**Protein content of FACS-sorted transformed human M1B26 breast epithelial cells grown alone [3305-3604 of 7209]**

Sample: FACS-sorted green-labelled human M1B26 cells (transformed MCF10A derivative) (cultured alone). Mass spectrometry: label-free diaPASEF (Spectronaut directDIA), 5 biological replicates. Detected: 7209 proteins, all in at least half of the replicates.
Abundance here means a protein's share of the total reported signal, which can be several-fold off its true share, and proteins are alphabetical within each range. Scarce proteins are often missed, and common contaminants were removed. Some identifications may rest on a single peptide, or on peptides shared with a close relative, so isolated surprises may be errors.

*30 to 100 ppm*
- ABCF3
- ABHD16A
- ABLIM1
- ABRAXAS2
- ACAP2
- ACYP1
- AHCYL1
- ANKLE2
- APBA3
- APOBEC3C
- ARFGAP1
- ARHGAP12
- ARID1A
- ARL2BP
- ARL8A
- ARMT1
- ASMTL
- ASPSCR1
- ATF7IP
- ATP6V1G1
- ATPAF1
- BAX
- BAZ2A
- BBS2
- BCKDHB
- BIRC6
- BLVRB
- CAP2
- CARMIL1
- CBR4
- CCDC134
- CCDC22
- CCNB1
- CDC42EP1
- CHD2
- CHMP5
- CHTOP
- CLN6
- CORO2A
- COX15
- CSTF2T
- CYBC1
- DAGLB
- DBI
- DCTN6
- DHFR
- DHRS4L1
- DNAJC13
- DOCK2
- DOLPP1
- DPF2
- DPH1
- DVL1
- DYNLT1
- ECI1
- EHHADH
- EI24
- EIF4G3
- ELOVL5
- EMC3
- EML3
- EPB41
- ERGIC3
- ESRP2
- EXOC2
- EXOC3
- FADS1
- FAM91A1
- FAM98A
- FASTKD1
- FNBP1L
- FNDC3A
- GALK2
- GDI1
- GET1
- GFM2
- GNA15
- GNL3L
- GOLGA3
- GOLGA5
- GOLM1
- GTF2B
- GTF2F1
- GTF2H2/GTF2H2C
- GTF3C4
- GTF3C5
- GULP1
- HACD2
- HEATR3
- HELZ
- HGH1
- HLA-H
- HS2ST1
- HSD17B11
- HSD17B8
- IFI35
- IKBKG
- INTS12
- ISCA1
- KHK
- KIF14
- KNSTRN
- KRAS
- KTI12
- LACTB
- LAMTOR1
- LARP1B
- LGALSL
- LTN1
- MAGED2
- MALT1
- MAP1S
- MAPRE2
- MARCHF5
- MARK3
- MED20
- METTL13
- METTL16
- MLH1
- MMAB
- MRPL35
- MRPL42
- MRPL49
- MRPS11
- MT-ND4
- MTA3
- MUC16
- MYL1
- NDUFAF6
- NDUFB4
- NELFE
- NF1
- NSUN5
- NT5E
- NUDT9
- NUP43
- OCRL
- OS9
- OSBPL5
- OSGEP
- OTUD6B
- OTULIN
- OVCA2
- PAFAH1B2
- PARL
- PAXX
- PDXP
- PEF1
- PIK3C3
- PLEK2
- PLEKHA6
- PLXNA2
- PODXL
- POGZ
- POLR2G
- POLR2H
- POLR3C
- PPFIBP1
- PPM1F
- PPP1R14B
- PRKD2
- PRRC2A
- PSAP
- PSMG3
- PTGR2
- PTPN2
- PTTG1IP
- PURB
- PYCR3
- QRSL1
- QSOX2
- RAB33B
- RAB38
- RAF1
- RALGAPB
- RAP1A
- RBM5
- RBMXL1
- RFT1
- RIN1
- RNF7
- RPAP1
- RPLP1
- RRAGC
- RSBN1
- RSRC2
- RTCA
- SBF1
- SCAMP2
- SCYL2
- SEC24D
- SELENOH
- SEPTIN8
- SH3PXD2A
- SHLD2
- SIK3
- SLC25A19
- SLC30A7
- SLC33A1
- SLC39A8
- SLC7A6
- SMDT1
- SORBS3
- SPTLC2
- SRBD1
- STAM
- STAMBP
- STARD3NL
- STX6
- STX8
- SUB1
- SUPT4H1
- TBC1D24
- TBC1D4
- TEX30
- TFIP11
- TIMM13
- TMEM106B
- TMEM14C
- TMEM223
- TMSB10
- TNFAIP8
- TNFRSF10B
- TOM1L1
- TOX4
- TPX2
- TRABD
- TRIP13
- TRMT61A
- TUSC3
- UBE2G2
- UBIAD1
- UBXN6
- UEVLD
- UIMC1
- UQCC5
- VAMP7
- VIRMA
- VMA21
- VPS53
- WASF2
- WASH3P/WASH2P
- WDR74
- XXYLT1
- YIF1B
- ZCCHC8
- ZMIZ2
- ZNF346
- ZNF512
- ZNF593
- ZNF706
- ZNHIT2
- ZW10

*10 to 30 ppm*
- ACOX1
- ADAM15
- ANK3
- ARHGEF3
- ASH2L
- BECN1
- CASK
- COA3
- CSNK1E
- DCAF1
- DYM
- EMC10
- ENTPD2
- FBXO2
- FIBP
- GNA13
- GOLT1B
- GRAMD1A
- ILVBL
- KYAT1
- MED1
- METAP2
- MICALL1
- MTR
- NECAP1
- NOSIP
- NUB1
- NUMBL
- NUP210
- PLD2
- PLPP2
- PRCC
- RAB9A
- RIOX1
- RNASEH2A
- SETD3
- SFXN4
- SH3GLB2
- SPAST
- SPTLC1
- STAP2
- SYAP1
- SZRD1
- TOR1A
- TP63
- TRMT1L
- XRN1